bioF (8-amino-7-oxononanoate synthase), Escherichia coli

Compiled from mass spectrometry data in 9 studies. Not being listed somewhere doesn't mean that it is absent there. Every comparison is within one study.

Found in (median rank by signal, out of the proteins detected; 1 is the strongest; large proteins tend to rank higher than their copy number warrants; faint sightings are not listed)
* cultured cells (Escherichia coli with Escherichia virus T7)  #1400 of 2700 (1 study)
* cultured cells  #1500 of 2200 (3 studies, 550 to 1700)

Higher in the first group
* editing-deficient IleRS vs wild-type IleRS, both with clpB deletion and norvaline added — Escherichia coli K-12 cells — 1.9x (n=4)
* valine added vs no addition, editing-deficient IleRS with clpB deletion — Escherichia coli K-12 cells — 1.6x (n=4)
* norvaline added vs no addition, editing-deficient IleRS with clpB deletion — Escherichia coli K-12 cells — 4.4x (n=4)
* norvaline added vs no addition, editing-deficient IleRS — Escherichia coli K-12 cells — 2.9x (n=4)
* aerobic vs anaerobic growth, wild type — uropathogenic Escherichia coli CFT073 cells grown in MOPS glucose minimal medium — 2x (n=3)
* aerobic vs anaerobic growth, wild type — Escherichia coli K-12 MG1655 cells grown in MOPS glucose minimal medium — 1.8x (n=3)
* hfq deletion vs wild type — Escherichia coli K-12 MG1655 cells grown in Gutnick minimal medium and nitrogen-starved for 24 h — 2.5x (n=3)
* nitroxoline-resistant mutant M1 vs wild type — Escherichia coli ATCC 25922 grown to early stationary phase in Mueller-Hinton broth — 3.5x (n=4)
* nitroxoline-resistant mutant M7 vs wild type — Escherichia coli ATCC 25922 grown to early stationary phase in Mueller-Hinton broth — 3x (n=4)
* nitroxoline-resistant mutant M10 vs wild type — Escherichia coli ATCC 25922 grown to early stationary phase in Mueller-Hinton broth — 2.2x (n=4)
* glucose plus casamino acids vs glucose only, strain LY177 — Escherichia coli cells grown in M9 minimal medium — quantified only in LY177 CAA (n=3)
* Resc4 expression vs natural metC expression — soluble fraction of E. coli delta metC cells grown in minimal medium to stationary phase — 2.4x (n=3)